# Palatinose

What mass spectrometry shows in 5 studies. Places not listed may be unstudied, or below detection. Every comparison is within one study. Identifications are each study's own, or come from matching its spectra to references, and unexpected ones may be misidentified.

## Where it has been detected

- blood serum (Homo sapiens)	1 study
- melanoma cells (Homo sapiens)	1 study
- blood plasma (Homo sapiens)	1 study
- urine (Homo sapiens)	1 study
- cecal contents (Mus musculus)	1 study
- cecal contents (Mus musculus with Eggerthella lenta)	1 study
- large intestine contents (Mus musculus)	1 study
- large intestine contents (Mus musculus with Eggerthella lenta)	1 study
- small intestine contents (Mus musculus)	1 study
- small intestine contents (Mus musculus with Eggerthella lenta)	1 study